# CALR – Calreticulin in Bos taurus

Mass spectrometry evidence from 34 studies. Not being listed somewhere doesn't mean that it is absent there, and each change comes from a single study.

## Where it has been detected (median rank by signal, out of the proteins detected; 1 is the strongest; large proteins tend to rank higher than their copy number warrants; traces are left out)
- testis: #7 of 4400 (1 study)
- cumulus cells: #28 of 2100 (1 study)
- arcuate nucleus: #42 of 4300 (1 study)
- anterior pituitary: #55 of 3800 (1 study)
- submandibular gland: #58 of 3100 (1 study)
- corpus luteum: #44 of 1700 (1 study)
- endometrial epithelial cells: #52 of 1700 (1 study)
- liver: #37 of 720 (1 study)
- 4-6 cell embryo: #69 of 1600 (1 study)
- MDBK cells: #110 of 3100 (1 study)
- MDBK cells (Bos taurus with Caprine alphaherpesvirus 1): #120 of 3100 (1 study)
- oocytes: #56 of 700 (2 studies, 35 to 78)
- 8-12 cell embryo: #91 of 1600 (1 study)
- kidney: #170 of 5200 (1 study)
- rumen epithelium: #150 of 3000 (1 study)
- embryo: #120 of 1700 (1 study)
- blastocyst: #170 of 2200 (2 studies, 89 to 250)
- rumen wall: #87 of 560 (1 study)
- myoblasts: #260 of 4800 (1 study)
- granulosa cells: #320 of 4100 (1 study)
- milk (Bos mutus with Bos taurus): #110 of 410 (1 study)
- milk somatic cells: #260 of 1500 (1 study)
- milk: #140 of 410 (1 study)
- cerebral cortex: #290 of 1200 (1 study)
- vitreous humor: #410 of 1200 (1 study)
- skeletal muscle: #440 of 940 (1 study)
- longissimus thoracis muscle: #380 of 600 (1 study)
- sperm: #1100 of 1700 (1 study)

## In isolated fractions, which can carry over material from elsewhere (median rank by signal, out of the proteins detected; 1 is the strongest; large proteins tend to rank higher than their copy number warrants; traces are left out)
- articular cartilage, culture medium: #71 of 470 (1 study)
- liver, membranes: #130 of 1000 (1 study)
- rod outer segments, membranes: #230 of 2900 (1 study)
- ovarian medulla, decellularized extracellular matrix: #320 of 2200 (1 study)
- oviduct, decellularized extracellular matrix: #380 of 2500 (1 study)
- uterine fluid, extracellular vesicles: #370 of 1600 (2 studies, 300 to 450)
- ovarian cortex, decellularized extracellular matrix: #420 of 1900 (1 study)
- endometrium, decellularized extracellular matrix: #480 of 1900 (1 study)
- heart, mitochondria: #850 of 3500 (1 study)

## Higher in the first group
- small extracellular vesicles isolated by ultracentrifugation from foetal bovine serum; heat inactivation after EV depletion vs no heat inactivation: 4.1x (n=3)
- small extracellular vesicles isolated by ultracentrifugation from foetal bovine serum; heat inactivation after EV depletion vs heat inactivation before EV depletion: 2.2x (n=3)

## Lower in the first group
- culture medium of knee articular cartilage explants from 1-2-week-old calves; mechanical injury vs uninjured: 1.7x (n=3)
- corpus luteum of German Fleckvieh dairy cows; pregnancy month >7 vs month 1-2: 1.5x (n=8)

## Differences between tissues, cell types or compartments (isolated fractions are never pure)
- insoluble fraction of lens cortex fiber cells from bovine lenses; outer cortex region 1 vs outer cortex region 2: 5.1x higher (n=4)
- soluble fraction of lens cortex fiber cells from bovine lenses; outer cortex region 1 vs outer cortex region 2: 6.6x higher (n=4)